Title: rplE, Large ribosomal subunit protein uL5, Vibrio cholerae

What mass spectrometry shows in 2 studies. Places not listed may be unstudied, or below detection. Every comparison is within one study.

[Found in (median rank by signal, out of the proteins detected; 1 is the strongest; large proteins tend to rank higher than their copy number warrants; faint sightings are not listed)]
• cultured cells — no. 38 of 2200 (1 study)

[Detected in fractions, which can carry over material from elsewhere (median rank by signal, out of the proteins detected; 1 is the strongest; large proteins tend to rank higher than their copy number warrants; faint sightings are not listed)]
• cultured cells, membranes — no. 120 of 1700 (1 study)

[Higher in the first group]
• luxO and hapR double knockout vs luxO knockout [Vibrio cholerae cells]: 1.6-fold (n=4)

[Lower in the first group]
• rpoN knockout vs wild type [Vibrio cholerae cells]: 1.4-fold (n=4)
• luxO knockout vs wild type [Vibrio cholerae cells]: 1.6-fold (n=4)